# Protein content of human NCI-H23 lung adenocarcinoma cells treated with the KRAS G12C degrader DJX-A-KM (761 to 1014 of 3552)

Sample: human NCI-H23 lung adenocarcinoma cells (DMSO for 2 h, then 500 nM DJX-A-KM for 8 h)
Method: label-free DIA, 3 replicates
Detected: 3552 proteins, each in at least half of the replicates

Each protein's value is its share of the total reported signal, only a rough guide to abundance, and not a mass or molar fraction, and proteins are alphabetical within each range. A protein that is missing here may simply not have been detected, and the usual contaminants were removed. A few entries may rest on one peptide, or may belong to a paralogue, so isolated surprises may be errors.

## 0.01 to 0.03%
AAMP Angio-associated migratory cell protein
AARS1 Alanine--tRNA ligase, cytoplasmic
ACADVL Very long-chain specific acyl-CoA dehydrogenase, mitochondrial
ACOT13 Acyl-coenzyme A thioesterase 13
ACTR1A/ACTR1B Alpha-centractin
ADAR Double-stranded RNA-specific adenosine deaminase
ADSL Adenylosuccinate lyase
ALDH18A1 Delta-1-pyrroline-5-carboxylate synthase
ALDH1B1 Aldehyde dehydrogenase X, mitochondrial
ALDH9A1 4-trimethylaminobutyraldehyde dehydrogenase
ANP32E Acidic leucine-rich nuclear phosphoprotein 32 family member E
APEH Acylamino-acid-releasing enzyme
ARGLU1 Arginine and glutamate-rich protein 1
ARPC5L Actin-related protein 2/3 complex subunit 5-like protein
ATAD3A/ATAD3B ATPase family AAA domain-containing protein 3A
ATL2 Atlastin-2
ATP5MF ATP synthase F(0) complex subunit f, mitochondrial
ATP5PD ATP synthase peripheral stalk subunit d, mitochondrial
ATP6V1A V-type proton ATPase catalytic subunit A
ATXN2L Ataxin-2-like protein
BAG6 Large proline-rich protein BAG6
BCLAF1 Bcl-2-associated transcription factor 1
BLVRB Flavin reductase (NADPH)
BOP1 Ribosome biogenesis protein BOP1
BZW2 eIF5-mimic protein 1
C8orf33 UPF0488 protein C8orf33
CALU Calumenin
CAPN2 Calpain-2 catalytic subunit
CAPZA2 F-actin-capping protein subunit alpha-2
CAV1 Caveolin-1
CAVIN1 Caveolae-associated protein 1
CBS Cystathionine beta-synthase
CCAR1 Cell division cycle and apoptosis regulator protein 1
CCDC124 Coiled-coil domain-containing protein 124
CDC5L Cell division cycle 5-like protein
CHORDC1 Cysteine and histidine-rich domain-containing protein 1
CHTOP Chromatin target of PRMT1 protein
CISD2 CDGSH iron-sulfur domain-containing protein 2
CKAP4 Cytoskeleton-associated protein 4
CKS1B Cyclin-dependent kinases regulatory subunit 1
CLIC6/CLIC5 Chloride intracellular channel protein 6
CLNS1A Methylosome subunit pICln
CMPK1 UMP-CMP kinase
COLGALT1 Procollagen galactosyltransferase 1
COPB1 Coatomer subunit beta
COPB2 Coatomer subunit beta'
CRK Adapter molecule crk
CSNK2A1/CSNK2A3 Casein kinase II subunit alpha
CSNK2B Casein kinase II subunit beta
CSTB Cystatin-B
CSTF1 Cleavage stimulation factor subunit 1
CTSD Cathepsin D
CUL1 Cullin-1
CXADR Coxsackievirus and adenovirus receptor
DBI Acyl-CoA-binding protein
DCTPP1 dCTP pyrophosphatase 1
DDX19A/DDX19B ATP-dependent RNA helicase DDX19A
DDX23 Probable ATP-dependent RNA helicase DDX23
DDX27 Probable ATP-dependent RNA helicase DDX27
DENR Density-regulated protein
DLST Dihydrolipoyllysine-residue succinyltransferase component of 2-oxoglutarate dehydrogenase complex, mitochondrial
DNAAF5 Dynein axonemal assembly factor 5
DNAJC7 DnaJ homolog subfamily C member 7
EBNA1BP2 Probable rRNA-processing protein EBP2
EFHD2 EF-hand domain-containing protein D2
EIF1AX/EIF1AY Eukaryotic translation initiation factor 1A, X-chromosomal
EIF2A Eukaryotic translation initiation factor 2A
EIF3D Eukaryotic translation initiation factor 3 subunit D
EIF3H Eukaryotic translation initiation factor 3 subunit H
EIF3K Eukaryotic translation initiation factor 3 subunit K
EIF3L Eukaryotic translation initiation factor 3 subunit L
EIF4G1 Eukaryotic translation initiation factor 4 gamma 1
EIF5 Eukaryotic translation initiation factor 5
EIF5B Eukaryotic translation initiation factor 5B
ELOB Elongin-B
ESD S-formylglutathione hydrolase
ETFA Electron transfer flavoprotein subunit alpha, mitochondrial
FDXR NADPH:adrenodoxin oxidoreductase, mitochondrial
FH Fumarate hydratase, mitochondrial
FUBP3 Far upstream element-binding protein 3
G6PD Glucose-6-phosphate 1-dehydrogenase
GALK1 Galactokinase
GATD3 Glutamine amidotransferase-like class 1 domain-containing protein 3, mitochondrial
GFPT1 Glutamine--fructose-6-phosphate aminotransferase [isomerizing] 1
GGCT Gamma-glutamylcyclotransferase
GLRX3 Glutaredoxin-3
GRPEL1 GrpE protein homolog 1, mitochondrial
GRSF1 G-rich sequence factor 1
GSN Gelsolin
GSPT1 Eukaryotic peptide chain release factor GTP-binding subunit ERF3A
GSS Glutathione synthetase
GTF2A2 Transcription initiation factor IIA subunit 2
GTF2B Transcription initiation factor IIB
GTPBP4 GTP-binding protein 4
HADHA Trifunctional enzyme subunit alpha, mitochondrial
HAT1 Histone acetyltransferase type B catalytic subunit
HDAC2/HDAC1 Histone deacetylase 2
HDGF Hepatoma-derived growth factor
HGS Hepatocyte growth factor-regulated tyrosine kinase substrate
HK2 Hexokinase-2
HMGA2 High mobility group protein HMGI-C
HMGB2 High mobility group protein B2
HMGB3 High mobility group protein B3
HNRNPDL Heterogeneous nuclear ribonucleoprotein D-like
HRAS/NRAS GTPase HRas
HYOU1 Hypoxia up-regulated protein 1
IDH1 Isocitrate dehydrogenase [NADP] cytoplasmic
INA Alpha-internexin
IQGAP1 Ras GTPase-activating-like protein IQGAP1
ITGA2 Integrin alpha-2
KIF2C Kinesin-like protein KIF2C
KIF5B Kinesin-1 heavy chain
KPNA4 Importin subunit alpha-3
KPNA7 Importin subunit alpha-8
KTN1 Kinectin
LAMP1 Lysosome-associated membrane glycoprotein 1
LAP3 Cytosol aminopeptidase
LAS1L Ribosomal biogenesis protein LAS1L
LMAN1 Protein ERGIC-53
LUC7L3 Luc7-like protein 3
MAD2L1 Mitotic spindle assembly checkpoint protein MAD2A
MAP2K2 Dual specificity mitogen-activated protein kinase kinase 2
MAPK1/MAPK3/MAPK6/… Mitogen-activated protein kinase 1
MAT2B Methionine adenosyltransferase 2 subunit beta
METAP2 Methionine aminopeptidase 2
MOB1B/MOB1A MOB kinase activator 1B
MOGS Mannosyl-oligosaccharide glucosidase
MRPL11 Large ribosomal subunit protein uL11m
MRPL12 Large ribosomal subunit protein bL12m
MSH2 DNA mismatch repair protein Msh2
MSH3 DNA mismatch repair protein Msh3
MTHFD1L Monofunctional C1-tetrahydrofolate synthase, mitochondrial
MTHFD2 Bifunctional methylenetetrahydrofolate dehydrogenase/cyclohydrolase, mitochondrial
MTPN Myotrophin
MYG1 MYG1 exonuclease
MYOF Myoferlin
NAA11/NAA10 N-alpha-acetyltransferase 11
NAT10 RNA cytidine acetyltransferase
NCAPD2 Condensin complex subunit 1
NDUFS2 NADH dehydrogenase [ubiquinone] iron-sulfur protein 2, mitochondrial
NMES1 Normal mucosa of esophagus-specific gene 1 protein
NOC2L Nucleolar complex protein 2 homolog
NOC3L Nucleolar complex protein 3 homolog
NOP56 Nucleolar protein 56
NTMT1 N-terminal Xaa-Pro-Lys N-methyltransferase 1
NUDCD2 NudC domain-containing protein 2
NUDT21 Cleavage and polyadenylation specificity factor subunit 5
NUDT3 Diphosphoinositol polyphosphate phosphohydrolase 1
NUMA1 Nuclear mitotic apparatus protein 1
NUP93 Nuclear pore complex protein Nup93
OAT Ornithine aminotransferase, mitochondrial
PABPN1/PABPN1L Polyadenylate-binding protein 2
PAK2 Serine/threonine-protein kinase PAK 2
PBK Lymphokine-activated killer T-cell-originated protein kinase
PDAP1 28 kDa heat- and acid-stable phosphoprotein
PDCD6IP Programmed cell death 6-interacting protein
PDHB Pyruvate dehydrogenase E1 component subunit beta, mitochondrial
PES1 Pescadillo homolog
PGLS 6-phosphogluconolactonase
PGM1 Phosphoglucomutase-1
PGM2 Phosphopentomutase
PIN4 Peptidyl-prolyl cis-trans isomerase NIMA-interacting 4
PITPNB Phosphatidylinositol transfer protein beta isoform
PMVK Phosphomevalonate kinase
PPAN Suppressor of SWI4 1 homolog
PPIF Peptidyl-prolyl cis-trans isomerase F, mitochondrial
PPIL1 Peptidyl-prolyl cis-trans isomerase-like 1
PPME1 Protein phosphatase methylesterase 1
PPP1CB Serine/threonine-protein phosphatase PP1-beta catalytic subunit
PPP2CB/PPP2CA Serine/threonine-protein phosphatase 2A catalytic subunit beta isoform
PQBP1 Polyglutamine-binding protein 1
PRPF8 Pre-mRNA-processing-splicing factor 8
PSAT1 Phosphoserine aminotransferase
PSMD12 26S proteasome non-ATPase regulatory subunit 12
PSMD13 26S proteasome non-ATPase regulatory subunit 13
PSMD14 26S proteasome non-ATPase regulatory subunit 14
PSMD2 26S proteasome non-ATPase regulatory subunit 2
PSMD3 26S proteasome non-ATPase regulatory subunit 3
PSMD6 26S proteasome non-ATPase regulatory subunit 6
PXN Paxillin
RAB10 Ras-related protein Rab-10
RAB14 Ras-related protein Rab-14
RAB1C/RAB1B Putative Ras-related protein Rab-1C
RALYL RNA-binding Raly-like protein
RANGAP1 Ran GTPase-activating protein 1
RBM17 Splicing factor 45
RBM28 RNA-binding protein 28
RBM8A RNA-binding protein 8A
RPA2 Replication protein A 32 kDa subunit
RRP12 RRP12-like protein
RRP9 U3 small nucleolar RNA-interacting protein 2
RRS1 Ribosome biogenesis regulatory protein homolog
RTKN Rhotekin
SACM1L Phosphatidylinositol-3-phosphatase SAC1
SAE1 SUMO-activating enzyme subunit 1
SAMM50 Sorting and assembly machinery component 50 homolog
SAR1A Small COPII coat GTPase SAR1A
SART3 Spliceosome associated factor 3, U4/U6 recycling protein
SCO1 Protein SCO1 homolog, mitochondrial
SEC13 Protein SEC13 homolog
SEPTIN9 Septin-9
SF1 Splicing factor 1
SF3A3 Splicing factor 3A subunit 3
SF3B1 Splicing factor 3B subunit 1
SFXN1 Sideroflexin-1
SKIC8 Superkiller complex protein 8
SLC25A24 Mitochondrial adenyl nucleotide antiporter SLC25A24
SLC3A2 Amino acid transporter heavy chain SLC3A2
SMARCA1/SMARCA5 SWI/SNF-related matrix-associated actin-dependent regulator of chromatin subfamily A member 1
SMS Spermine synthase
SNW1 SNW domain-containing protein 1
SON Protein SON
SPR Sepiapterin reductase
SPTAN1 Spectrin alpha chain, non-erythrocytic 1
SRP54 Signal recognition particle subunit SRP54
SRPK2 SRSF protein kinase 2
SRSF5 Serine/arginine-rich splicing factor 5
SSR4 Translocon-associated protein subunit delta
STAT3 Signal transducer and activator of transcription 3
TCERG1 Transcription elongation regulator 1
TECR Very-long-chain enoyl-CoA reductase
TFAM Transcription factor A, mitochondrial
TMED10 Transmembrane emp24 domain-containing protein 10
TNKS1BP1 182 kDa tankyrase-1-binding protein
TRA2B Transformer-2 protein homolog beta
TSPO Translocator protein
TUBB1 Tubulin beta-1 chain
TUBG1 Tubulin gamma-1 chain
TXNDC5 Thioredoxin domain-containing protein 5
U2SURP U2 snRNP-associated SURP motif-containing protein
UBA2 SUMO-activating enzyme subunit 2
UBAP2L Ubiquitin-associated protein 2-like
UBE2K Ubiquitin-conjugating enzyme E2 K
UBE2L5/UBE2L3 Ubiquitin-conjugating enzyme E2 L5
UBE2V2 Ubiquitin-conjugating enzyme E2 variant 2
UBLCP1 Ubiquitin-like domain-containing CTD phosphatase 1
UBTF Nucleolar transcription factor 1
UBXN1 UBX domain-containing protein 1
UFD1 Ubiquitin recognition factor in ER-associated degradation protein 1
UFM1 Ubiquitin-fold modifier 1
UQCRC2 Cytochrome b-c1 complex subunit 2, mitochondrial
UQCRH Cytochrome b-c1 complex subunit 6, mitochondrial
USP14 Ubiquitin carboxyl-terminal hydrolase 14
VASP Vasodilator-stimulated phosphoprotein
VPS29 Vacuolar protein sorting-associated protein 29
VPS35 Vacuolar protein sorting-associated protein 35
VPS4B Vacuolar protein sorting-associated protein 4B
WDHD1 WD repeat and HMG-box DNA-binding protein 1
WDR12 Ribosome biogenesis protein WDR12
XRN2 5'-3' exoribonuclease 2
YWHAH 14-3-3 protein eta
ZFR Zinc finger RNA-binding protein
ZNRD2 Protein ZNRD2
ZRANB2 Zinc finger Ran-binding domain-containing protein 2